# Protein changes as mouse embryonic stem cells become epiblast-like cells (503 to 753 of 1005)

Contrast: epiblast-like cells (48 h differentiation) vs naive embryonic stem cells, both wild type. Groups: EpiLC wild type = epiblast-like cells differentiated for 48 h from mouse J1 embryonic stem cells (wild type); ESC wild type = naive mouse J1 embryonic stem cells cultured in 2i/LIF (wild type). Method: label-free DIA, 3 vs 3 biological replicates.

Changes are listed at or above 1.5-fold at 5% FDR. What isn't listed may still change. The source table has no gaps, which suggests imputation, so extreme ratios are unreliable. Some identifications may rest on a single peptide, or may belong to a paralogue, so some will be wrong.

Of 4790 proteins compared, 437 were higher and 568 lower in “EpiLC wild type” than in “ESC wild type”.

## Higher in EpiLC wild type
* Abhd14b (Putative protein-lysine deacylase ABHD14B)	1.8-fold, 3/3 agree
* Mycbp (c-Myc-binding protein)	1.8-fold, 3/3 agree
* Ctps2 (CTP synthase 2)	1.7-fold, 3/3 agree
* Mad2l1 (Mitotic spindle assembly checkpoint protein MAD2A)	1.7-fold, 3/3 agree
* Q80WR5 (UPF0688 protein C1orf174 homolog)	1.7-fold, 3/3 agree
* Aar2 (Protein AAR2 homolog)	1.7-fold, 3/3 agree
* Fam169a (Soluble lamin-associated protein of 75 kDa)	1.7-fold, 3/3 agree
* Mvk (Mevalonate kinase)	1.7-fold, 3/3 agree
* Atp1b3 (Sodium/potassium-transporting ATPase subunit beta-3)	1.7-fold, 3/3 agree
* Kiss1 (Metastasis-suppressor KiSS-1)	1.7-fold, 3/3 agree
* Ehmt2 (Histone-lysine N-methyltransferase EHMT2)	1.7-fold, 3/3 agree
* Abracl (Costars family protein ABRACL)	1.7-fold, 3/3 agree
* Riox2 (Ribosomal oxygenase 2)	1.7-fold, 3/3 agree
* Rnps1 (RNA-binding protein with serine-rich domain 1)	1.7-fold, 3/3 agree
* Cdk2ap2 (Cyclin-dependent kinase 2-associated protein 2)	1.7-fold, 3/3 agree
* Tmco1 (Calcium load-activated calcium channel)	1.7-fold, 3/3 agree
* Xpo4 (Exportin-4)	1.7-fold, 3/3 agree
* Dlg3 (Disks large homolog 3)	1.7-fold, 3/3 agree
* Espl1 (Separin)	1.7-fold, 3/3 agree
* Map4k5 (Mitogen-activated protein kinase kinase kinase kinase 5)	1.7-fold, 3/3 agree
* Txndc9 (Thioredoxin domain-containing protein 9)	1.7-fold, 3/3 agree
* Optn (Optineurin)	1.7-fold, 3/3 agree
* Dohh (Deoxyhypusine hydroxylase)	1.7-fold, 3/3 agree
* Tpt1 (Translationally-controlled tumor protein)	1.7-fold, 3/3 agree
* Bbc3 (Bcl-2-binding component 3)	1.7-fold, 3/3 agree
* Bend3 (BEN domain-containing protein 3)	1.7-fold, 3/3 agree
* Mios (GATOR2 complex protein MIOS)	1.7-fold, 3/3 agree
* Shc1 (SHC-transforming protein 1)	1.7-fold, 3/3 agree
* Ybx3 (Y-box-binding protein 3)	1.7-fold, 3/3 agree
* Ppp1r13l (RelA-associated inhibitor)	1.7-fold, 3/3 agree
* Nt5dc1 (5'-nucleotidase domain-containing protein 1)	1.7-fold, 3/3 agree
* Pask (PAS domain-containing serine/threonine-protein kinase)	1.7-fold, 3/3 agree
* Flna (Filamin-A)	1.7-fold, 3/3 agree
* Maz (Myc-associated zinc finger protein)	1.7-fold, 3/3 agree
* Sucla2 (Succinate--CoA ligase [ADP-forming] subunit beta, mitochondrial)	1.7-fold, 3/3 agree
* Ube2k (Ubiquitin-conjugating enzyme E2 K)	1.7-fold, 3/3 agree
* Acsl3 (Fatty acid CoA ligase Acsl3)	1.7-fold, 3/3 agree
* Cbl (E3 ubiquitin-protein ligase CBL)	1.7-fold, 3/3 agree
* Prc1 (Protein regulator of cytokinesis 1)	1.7-fold, 3/3 agree
* Znf280c (Zinc finger protein 280C)	1.7-fold, 3/3 agree
* Ccdc124 (Coiled-coil domain-containing protein 124)	1.7-fold, 3/3 agree
* Galk1 (Galactokinase)	1.7-fold, 3/3 agree
* Kif2c (Kinesin-like protein KIF2C)	1.7-fold, 3/3 agree
* Hmg20b (SWI/SNF-related matrix-associated actin-dependent regulator of chromatin subfamily E member 1-related)	1.7-fold, 3/3 agree
* Eef2 (Elongation factor 2)	1.7-fold, 3/3 agree
* Pdp2 ([Pyruvate dehydrogenase [acetyl-transferring]]-phosphatase 2, mitochondrial)	1.7-fold, 3/3 agree
* Dnaaf5 (Dynein axonemal assembly factor 5)	1.7-fold, 3/3 agree
* Phf6 (PHD finger protein 6)	1.7-fold, 3/3 agree
* Aen (Apoptosis-enhancing nuclease)	1.7-fold, 3/3 agree
* Gtse1 (G2 and S phase-expressed protein 1)	1.7-fold, 3/3 agree
* Pml (Protein PML)	1.7-fold, 3/3 agree
* Fam118a (Protein FAM118A)	1.7-fold, 3/3 agree
* Pcbp4 (Poly(rC)-binding protein 4)	1.7-fold, 3/3 agree
* Gng2 (Guanine nucleotide-binding protein G(I)/G(S)/G(O) subunit gamma-2)	1.7-fold, 3/3 agree
* Mia2 (Melanoma inhibitory activity protein 2)	1.7-fold, 3/3 agree
* Casp3 (Caspase-3)	1.7-fold, 3/3 agree
* Prdm16 (Histone-lysine N-methyltransferase PRDM16)	1.7-fold, 3/3 agree
* Zscan10 (Zinc finger and SCAN domain-containing protein 10)	1.7-fold, 3/3 agree
* Hmmr (Hyaluronan mediated motility receptor)	1.7-fold, 3/3 agree
* Gstp1 (Glutathione S-transferase P 1)	1.7-fold, 3/3 agree
* Fzd7/Fzd2 (Frizzled-7)	1.7-fold, 3/3 agree
* Emc8 (ER membrane protein complex subunit 8)	1.7-fold, 3/3 agree
* Zmym2 (Zinc finger MYM-type protein 2)	1.7-fold, 3/3 agree
* Lnpep (Leucyl-cystinyl aminopeptidase)	1.7-fold, 3/3 agree
* Cdk1 (Cyclin-dependent kinase 1)	1.6-fold, 3/3 agree
* Dctd (Deoxycytidylate deaminase)	1.6-fold, 3/3 agree
* Eif3j1/Eif3j2 (Eukaryotic translation initiation factor 3 subunit J-A)	1.6-fold, 3/3 agree
* Pfdn4 (Prefoldin subunit 4)	1.6-fold, 3/3 agree
* Psmf1 (Proteasome inhibitor PI31 subunit)	1.6-fold, 3/3 agree
* Pom121 (Nuclear envelope pore membrane protein POM 121)	1.6-fold, 3/3 agree
* Tia1 (Cytotoxic granule associated RNA binding protein TIA1)	1.6-fold, 3/3 agree
* Phax (Phosphorylated adapter RNA export protein)	1.6-fold, 3/3 agree
* Ldha (L-lactate dehydrogenase A chain)	1.6-fold, 3/3 agree
* Bola1 (BolA-like protein 1)	1.6-fold, 3/3 agree
* Myef2 (Myelin expression factor 2)	1.6-fold, 3/3 agree
* Rdh11 (Retinol dehydrogenase 11)	1.6-fold, 3/3 agree
* Atox1 (Copper transport protein ATOX1)	1.6-fold, 3/3 agree
* Rheb (GTP-binding protein Rheb)	1.6-fold, 3/3 agree
* Polr1c (DNA-directed RNA polymerases I and III subunit RPAC1)	1.6-fold, 3/3 agree
* Sinhcaf (SIN3-HDAC complex-associated factor)	1.6-fold, 3/3 agree
* Arhgef12 (Rho guanine nucleotide exchange factor 12)	1.6-fold, 3/3 agree
* Khnyn (Protein KHNYN)	1.6-fold, 3/3 agree
* Dhx38 (Pre-mRNA-splicing factor ATP-dependent RNA helicase PRP16)	1.6-fold, 3/3 agree
* Gemin6 (Gem-associated protein 6)	1.6-fold, 3/3 agree
* Ears2 (Nondiscriminating glutamyl-tRNA synthetase EARS2, mitochondrial)	1.6-fold, 3/3 agree
* Arhgef2 (Rho guanine nucleotide exchange factor 2)	1.6-fold, 3/3 agree
* Map7d1 (MAP7 domain-containing protein 1)	1.6-fold, 3/3 agree
* Psme2 (Proteasome activator complex subunit 2)	1.6-fold, 3/3 agree
* Hpf1 (Histone PARylation factor 1)	1.6-fold, 3/3 agree
* Ccdc6 (Coiled-coil domain-containing protein 6)	1.6-fold, 3/3 agree
* Srm (Spermidine synthase)	1.6-fold, 3/3 agree
* Cyp51a1 (Lanosterol 14-alpha demethylase)	1.6-fold, 3/3 agree
* Ipo4 (Importin-4)	1.6-fold, 3/3 agree
* Eif4g2 (Eukaryotic translation initiation factor 4 gamma 2)	1.6-fold, 3/3 agree
* Top2a (DNA topoisomerase 2-alpha)	1.6-fold, 3/3 agree
* Mkrn1 (E3 ubiquitin-protein ligase makorin-1)	1.6-fold, 3/3 agree
* Bptf (Bromodomain PHD finger transcription factor)	1.6-fold, 3/3 agree
* Trim33 (E3 ubiquitin-protein ligase TRIM33)	1.6-fold, 3/3 agree
* Epb41l5 (Band 4.1-like protein 5)	1.6-fold, 3/3 agree
* Rpl13a (Large ribosomal subunit protein uL13)	1.6-fold, 3/3 agree
* Hmga1 (High mobility group protein HMG-I/HMG-Y)	1.6-fold, 3/3 agree
* Eif1ad (Probable RNA-binding protein EIF1AD)	1.6-fold, 3/3 agree
* Ddx20 (Probable ATP-dependent RNA helicase DDX20)	1.6-fold, 3/3 agree
* Foxk2 (Forkhead box protein K2)	1.6-fold, 3/3 agree
* Anln (Anillin)	1.6-fold, 3/3 agree
* Mvb12a (Multivesicular body subunit 12A)	1.6-fold, 3/3 agree
* Mtmr7 (Phosphatidylinositol-3-phosphate phosphatase MTMR7)	1.6-fold, 3/3 agree
* Gnl3l (Guanine nucleotide-binding protein-like 3-like protein)	1.6-fold, 3/3 agree
* Tarbp2 (RISC-loading complex subunit TARBP2)	1.6-fold, 3/3 agree
* Atad1 (Outer mitochondrial transmembrane helix translocase)	1.6-fold, 3/3 agree
* Asl (Argininosuccinate lyase)	1.6-fold, 3/3 agree
* Klhdc4 (Kelch domain-containing protein 4)	1.6-fold, 3/3 agree
* Ppp1r11 (E3 ubiquitin-protein ligase PPP1R11)	1.6-fold, 3/3 agree
* Zic2 (Zinc finger protein ZIC 2)	1.6-fold, 3/3 agree
* Chtf18 (Chromosome transmission fidelity protein 18 homolog)	1.6-fold, 3/3 agree
* Ckap2l (Cytoskeleton-associated protein 2-like)	1.6-fold, 3/3 agree
* Smg6 (Telomerase-binding protein EST1A)	1.6-fold, 3/3 agree
* Cdc34 (Ubiquitin-conjugating enzyme E2 R1)	1.6-fold, 3/3 agree
* Brd7 (Bromodomain-containing protein 7)	1.6-fold, 3/3 agree
* Usf1 (Upstream stimulatory factor 1)	1.6-fold, 3/3 agree
* Gsk3a (Glycogen synthase kinase-3 alpha)	1.6-fold, 3/3 agree
* Chd8 (Chromodomain-helicase-DNA-binding protein 8)	1.6-fold, 3/3 agree
* Rpl28 (Large ribosomal subunit protein eL28)	1.6-fold, 3/3 agree
* Prmt9 (Protein arginine N-methyltransferase 9)	1.6-fold, 3/3 agree
* Tle4 (Transducin-like enhancer protein 4)	1.6-fold, 3/3 agree

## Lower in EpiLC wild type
* Ckap4 (Cytoskeleton-associated protein 4)	2.2-fold, 3/3 agree
* Sumf2 (Inactive C-alpha-formylglycine-generating enzyme 2)	2.2-fold, 3/3 agree
* H1-2 (Histone H1.2)	2.2-fold, 3/3 agree
* Sorl1 (Sortilin-related receptor)	2.2-fold, 3/3 agree
* Scpep1 (Retinoid-inducible serine carboxypeptidase)	2.2-fold, 3/3 agree
* Dffa (DNA fragmentation factor subunit alpha)	2.2-fold, 3/3 agree
* Cradd (Death domain-containing protein CRADD)	2.2-fold, 3/3 agree
* Cep170 (Centrosomal protein of 170 kDa)	2.2-fold, 3/3 agree
* Msantd3 (Myb/SANT-like DNA-binding domain-containing protein 3)	2.2-fold, 3/3 agree
* Pfkp (ATP-dependent 6-phosphofructokinase, platelet type)	2.2-fold, 3/3 agree
* Cryz (Quinone oxidoreductase)	2.2-fold, 3/3 agree
* Triml2 (Tripartite motif family-like 2)	2.2-fold, 3/3 agree
* Stag1 (Cohesin subunit SA-1)	2.2-fold, 3/3 agree
* Etfa (Electron transfer flavoprotein subunit alpha, mitochondrial)	2.1-fold, 3/3 agree
* Hook3 (Protein Hook homolog 3)	2.1-fold, 3/3 agree
* Stat1 (Signal transducer and activator of transcription 1)	2.1-fold, 3/3 agree
* Atp2b1 (Plasma membrane calcium-transporting ATPase 1)	2.1-fold, 3/3 agree
* Necap2 (Adaptin ear-binding coat-associated protein 2)	2.1-fold, 3/3 agree
* Hibadh (3-hydroxyisobutyrate dehydrogenase, mitochondrial)	2.1-fold, 3/3 agree
* Smg5 (Nonsense-mediated mRNA decay factor SMG5)	2.1-fold, 3/3 agree
* Terf2 (Telomeric repeat-binding factor 2)	2.1-fold, 3/3 agree
* Rab5b (Ras-related protein Rab-5B)	2.1-fold, 3/3 agree
* Mmab (Corrinoid adenosyltransferase MMAB)	2.1-fold, 3/3 agree
* Irgq (Immunity-related GTPase family Q protein)	2.1-fold, 3/3 agree
* Kat6b (Histone acetyltransferase KAT6B)	2.1-fold, 3/3 agree
* Rpp25 (Ribonuclease P protein subunit p25)	2.1-fold, 3/3 agree
* Rell1 (RELT-like protein 1)	2.1-fold, 3/3 agree
* Cpne3 (Copine-3)	2.1-fold, 3/3 agree
* Cryzl1 (Quinone oxidoreductase-like protein 1)	2.1-fold, 3/3 agree
* Amdhd2 (N-acetylglucosamine-6-phosphate deacetylase)	2.1-fold, 3/3 agree
* Abitram (Protein Abitram)	2.1-fold, 3/3 agree
* Cyb5r1 (NADH-cytochrome b5 reductase 1)	2.1-fold, 3/3 agree
* Diaph3 (Protein diaphanous homolog 3)	2.1-fold, 3/3 agree
* Cbll1 (E3 ubiquitin-protein ligase Hakai)	2.1-fold, 3/3 agree
* Mgmt (Methylated-DNA--protein-cysteine methyltransferase)	2.1-fold, 3/3 agree
* Ptpn6 (Tyrosine-protein phosphatase non-receptor type 6)	2.1-fold, 3/3 agree
* Ark2n (Arkadia (RNF111) N-terminal like PKA signaling regulator 2N)	2.1-fold, 3/3 agree
* Nfatc2ip (NFATC2-interacting protein)	2.1-fold, 3/3 agree
* Crtap (Cartilage-associated protein)	2.1-fold, 3/3 agree
* Lefty2/Lefty1 (Left-right determination factor 2)	2.1-fold, 3/3 agree
* Cyrib (CYFIP-related Rac1 interactor B)	2.1-fold, 3/3 agree
* Lactb2 (Endoribonuclease LACTB2)	2.1-fold, 3/3 agree
* Elmod2 (ELMO domain-containing protein 2)	2.1-fold, 3/3 agree
* Anxa2 (Annexin A2)	2-fold, 3/3 agree
* Naa40 (N-alpha-acetyltransferase 40)	2-fold, 3/3 agree
* Cox6b1 (Cytochrome c oxidase subunit 6B1)	2-fold, 3/3 agree
* Brd1 (Bromodomain-containing protein 1)	2-fold, 3/3 agree
* Hebp1 (Heme-binding protein 1)	2-fold, 3/3 agree
* Mlec (Malectin)	2-fold, 3/3 agree
* Rras (Ras-related protein R-Ras)	2-fold, 3/3 agree
* Ndufv3 (NADH:ubiquinone oxidoreductase core subunit V3)	2-fold, 3/3 agree
* Tns3 (Tensin-3)	2-fold, 3/3 agree
* Cenpc (Centromere protein C)	2-fold, 3/3 agree
* Rab4a (Ras-related protein Rab-4A)	2-fold, 3/3 agree
* Map4k4 (non-specific serine/threonine protein kinase)	2-fold, 3/3 agree
* Rcn1 (Reticulocalbin-1)	2-fold, 3/3 agree
* Bcat1 (Branched-chain-amino-acid aminotransferase, cytosolic)	2-fold, 3/3 agree
* Zfp936 (Zinc finger protein 936)	2-fold, 3/3 agree
* Pecr (Peroxisomal trans-2-enoyl-CoA reductase)	2-fold, 3/3 agree
* Bdh1 (D-beta-hydroxybutyrate dehydrogenase, mitochondrial)	2-fold, 3/3 agree
* Snx17 (Sorting nexin-17)	2-fold, 3/3 agree
* Dag1 (Dystroglycan 1)	2-fold, 3/3 agree
* Gfpt2 (Glutamine--fructose-6-phosphate aminotransferase [isomerizing] 2)	2-fold, 3/3 agree
* Cuta (Protein CutA)	2-fold, 3/3 agree
* Hdhd5 (Haloacid dehalogenase-like hydrolase domain-containing 5)	2-fold, 3/3 agree
* Rock2 (Rho-associated protein kinase 2)	2-fold, 3/3 agree
* Pdia5 (Protein disulfide-isomerase A5)	2-fold, 3/3 agree
* Man2b1 (Lysosomal alpha-mannosidase)	2-fold, 3/3 agree
* Nfu1 (NFU1 iron-sulfur cluster scaffold homolog, mitochondrial)	2-fold, 3/3 agree
* Ca13 (Carbonic anhydrase 13)	2-fold, 3/3 agree
* Plcb3 (1-phosphatidylinositol 4,5-bisphosphate phosphodiesterase beta-3)	2-fold, 3/3 agree
* Pycard (Apoptosis-associated speck-like protein containing a CARD)	2-fold, 3/3 agree
* Ptbp3 (Polypyrimidine tract-binding protein 3)	2-fold, 3/3 agree
* Abcd3 (ATP-binding cassette sub-family D member 3)	1.9-fold, 3/3 agree
* Renbp (N-acylglucosamine 2-epimerase)	1.9-fold, 3/3 agree
* Pus10 (tRNA pseudouridine synthase Pus10)	1.9-fold, 3/3 agree
* Mrpl17 (Large ribosomal subunit protein bL17m)	1.9-fold, 3/3 agree
* Prrc2b (Protein PRRC2B)	1.9-fold, 3/3 agree
* Arl3 (ADP-ribosylation factor-like protein 3)	1.9-fold, 3/3 agree
* Arl15 (ADP-ribosylation factor-like protein 15)	1.9-fold, 3/3 agree
* Anp32a (Acidic leucine-rich nuclear phosphoprotein 32 family member A)	1.9-fold, 3/3 agree
* Myo1e (Unconventional myosin-Ie)	1.9-fold, 3/3 agree
* Sdhb (Succinate dehydrogenase [ubiquinone] iron-sulfur subunit, mitochondrial)	1.9-fold, 3/3 agree
* Ndufa3 (NADH dehydrogenase [ubiquinone] 1 alpha subcomplex subunit 3)	1.9-fold, 3/3 agree
* Nras (GTPase NRas)	1.9-fold, 3/3 agree
* Nagk (N-acetyl-D-glucosamine kinase)	1.9-fold, 3/3 agree
* Cox7a2 (Cytochrome c oxidase subunit 7A2, mitochondrial)	1.9-fold, 3/3 agree
* Sun1 (SUN domain-containing protein 1)	1.9-fold, 3/3 agree
* Asph (Aspartyl/asparaginyl beta-hydroxylase)	1.9-fold, 3/3 agree
* Papss1 (Bifunctional 3'-phosphoadenosine 5'-phosphosulfate synthase 1)	1.9-fold, 3/3 agree
* H1-0 (Histone H1.0)	1.9-fold, 3/3 agree
* Mtf2 (Metal-response element-binding transcription factor 2)	1.9-fold, 3/3 agree
* Hint2 (Adenosine 5'-monophosphoramidase HINT2)	1.9-fold, 3/3 agree
* Decr1 (2,4-dienoyl-CoA reductase [(3E)-enoyl-CoA-producing], mitochondrial)	1.9-fold, 3/3 agree
* Rab18 (Ras-related protein Rab-18)	1.9-fold, 3/3 agree
* Rbbp9 (Serine hydrolase RBBP9)	1.9-fold, 3/3 agree
* Pald1 (Paladin)	1.9-fold, 3/3 agree
* Atp1b1 (Sodium/potassium-transporting ATPase subunit beta-1)	1.9-fold, 3/3 agree
* H2az1/H2az2 (Histone H2A.Z)	1.9-fold, 3/3 agree
* Ndrg2 (Protein NDRG2)	1.9-fold, 3/3 agree
* Tsc22d1 (TSC22 domain family protein 1)	1.9-fold, 3/3 agree
* Gstm3 (Glutathione S-transferase Mu 3)	1.9-fold, 3/3 agree
* Poglut1 (Protein O-glucosyltransferase 1)	1.9-fold, 3/3 agree
* Prrc1 (Protein PRRC1)	1.9-fold, 3/3 agree
* Ifi30 (Gamma-interferon-inducible lysosomal thiol reductase)	1.9-fold, 3/3 agree
* Chchd10 (Coiled-coil-helix-coiled-coil-helix domain containing 10)	1.9-fold, 3/3 agree
* Smyd3 (Histone-lysine N-methyltransferase SMYD3)	1.9-fold, 3/3 agree
* Gnpda1 (Glucosamine-6-phosphate deaminase 1)	1.9-fold, 3/3 agree
* Rabif (Guanine nucleotide exchange factor MSS4)	1.9-fold, 3/3 agree
* Ifitm2 (Interferon-induced transmembrane protein 2)	1.9-fold, 3/3 agree
* Myo6 (Unconventional myosin-VI)	1.9-fold, 3/3 agree
* Atp5mf (ATP synthase F(0) complex subunit f, mitochondrial)	1.9-fold, 3/3 agree
* Arf5 (ADP-ribosylation factor 5)	1.9-fold, 3/3 agree
* Clasp1 (CLIP-associating protein 1)	1.9-fold, 3/3 agree
* Mocs2 (Molybdopterin synthase sulfur carrier subunit)	1.9-fold, 3/3 agree
* Pdhx (Pyruvate dehydrogenase protein X component, mitochondrial)	1.9-fold, 3/3 agree
* Aldh18a1 (Delta-1-pyrroline-5-carboxylate synthase)	1.9-fold, 3/3 agree
* 4931406C07Rik (Ester hydrolase C11orf54 homolog)	1.8-fold, 3/3 agree
* Acaa1a (3-ketoacyl-CoA thiolase A, peroxisomal)	1.8-fold, 3/3 agree
* Plekhf2 (Pleckstrin homology domain-containing family F member 2)	1.8-fold, 3/3 agree
* Prkar2a (cAMP-dependent protein kinase type II-alpha regulatory subunit)	1.8-fold, 3/3 agree
* Sirt6 (NAD-dependent protein deacylase sirtuin-6)	1.8-fold, 3/3 agree
* Mtco2 (Cytochrome c oxidase subunit 2)	1.8-fold, 3/3 agree
* Vps53 (Vacuolar protein sorting-associated protein 53 homolog)	1.8-fold, 3/3 agree
* Eno2 (Gamma-enolase)	1.8-fold, 3/3 agree
* Lamc1 (Laminin subunit gamma-1)	1.8-fold, 3/3 agree